Bos taurus UQCR10 – Cytochrome b-c1 complex subunit 9

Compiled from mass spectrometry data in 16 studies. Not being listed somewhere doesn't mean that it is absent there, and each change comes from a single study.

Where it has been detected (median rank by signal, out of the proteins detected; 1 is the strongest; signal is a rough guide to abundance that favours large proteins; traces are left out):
- myoblasts	#220 of 4800 (1 study)
- sperm	#260 of 1700 (3 studies, 250 to 420)
- longissimus thoracis muscle	#270 of 600 (1 study)
- kidney	#1200 of 5200 (1 study)
- cumulus cells	#750 of 2100 (1 study)
- liver	#440 of 720 (1 study)
- skeletal muscle	#620 of 940 (1 study)
- testis	#1400 of 4400 (1 study)
- cerebral cortex	#800 of 1200 (1 study)
- rumen epithelium	#1600 of 3000 (1 study)
- anterior pituitary	#2100 of 3800 (1 study)

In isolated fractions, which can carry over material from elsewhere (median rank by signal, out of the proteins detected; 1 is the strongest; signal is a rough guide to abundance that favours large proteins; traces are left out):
- heart, mitochondria	#77 of 3500 (1 study)
- retinal rod outer segment discs, membranes	#52 of 380 (1 study)

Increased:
- primary bovine myoblast lines derived from skeletal muscle and expanded in culture | conventional differentiation medium vs undifferentiated myoblasts in myoblast medium | 1.7-fold (n=2)

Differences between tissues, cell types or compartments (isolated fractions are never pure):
- insoluble fraction of lens cortex fiber cells from bovine lenses | outer cortex region 1 vs outer cortex region 2 | 1.8-fold lower (n=4)